# Tbcb protein (tbcb), Danio rerio [Q803K6]

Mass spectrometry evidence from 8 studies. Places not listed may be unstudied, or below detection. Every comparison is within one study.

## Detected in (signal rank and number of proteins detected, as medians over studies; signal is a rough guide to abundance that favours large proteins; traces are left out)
- PAC2 cells	#350 of 6400 (1 study)
- liver	#1600 of 5200 (1 study)
- endothelial cells	#1000 of 2000 (1 study)
- atrium	#1700 of 5300 (1 study)
- larva	#1900 of 6000 (1 study)
- embryo	#1000 of 1500 (1 study)
- ventricle	#1900 of 5000 (1 study)
- sperm	#2000 of 4700 (1 study)
- larval trunk	#2700 of 5700 (1 study)

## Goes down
- day 14 (stationary phase) vs day 8 (exponential phase) — zebrafish PAC2 embryonic cell line cultured cells — 1.5× (n=4)
- day 28 (late stationary phase) vs day 4 (early exponential phase) — zebrafish PAC2 embryonic cell line cultured cells — 1.8× (n=3)
- day 18 (early stationary phase) vs day 7 (mid-exponential phase) — zebrafish PAC2 embryonic cell line cultured cells — 1.6× (n=3)